Arabidopsis thaliana BHLH110 (Transcription factor bHLH110)

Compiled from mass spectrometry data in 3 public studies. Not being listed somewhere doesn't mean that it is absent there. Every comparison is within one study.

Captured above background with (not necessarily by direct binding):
ACINUSΔRSB-TurboID vs TurboID-YFP control, in streptavidin pull-downs from 10-day-old Arabidopsis thaliana seedlings: 3.8× (n=3)
RGA-TurboID pull-down vs GFP-TurboID control, in streptavidin pull-downs from Arabidopsis thaliana seedlings expressing RGA-TurboID vs streptavidin pull-downs from Arabidopsis thaliana seedlings expressing GFP-TurboID: 3.9× (n=3)
ACINUS ΔRSB-TurboID pull-down vs YFP-TurboID control, in streptavidin pull-downs from biotin-treated Arabidopsis thaliana seedlings expressing TurboID fusions: 2.6× (n=3)